Title: PA5062 (Polyhydroxyalkanoic acid system protein), Pseudomonas aeruginosa

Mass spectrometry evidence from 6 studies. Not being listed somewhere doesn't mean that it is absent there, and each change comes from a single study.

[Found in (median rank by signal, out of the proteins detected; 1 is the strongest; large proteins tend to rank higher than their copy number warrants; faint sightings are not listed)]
  cultured cells: rank 1900 of 3300 (6 studies, 1200 to 2200)

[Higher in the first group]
  hydrogen peroxide (2 h) vs untreated 2 h control [Pseudomonas aeruginosa clinical isolate LESB58 grown in cation-adjusted Mueller-Hinton broth]: 1.8-fold (n=4)

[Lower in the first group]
  carbenicillin (4 h) vs untreated 4 h control [Pseudomonas aeruginosa clinical isolate LESB58 grown in cation-adjusted Mueller-Hinton broth]: 1.9-fold (n=4)
  piperacillin (4 h) vs untreated 4 h control [Pseudomonas aeruginosa clinical isolate LESB58 grown in cation-adjusted Mueller-Hinton broth]: 2-fold (n=4)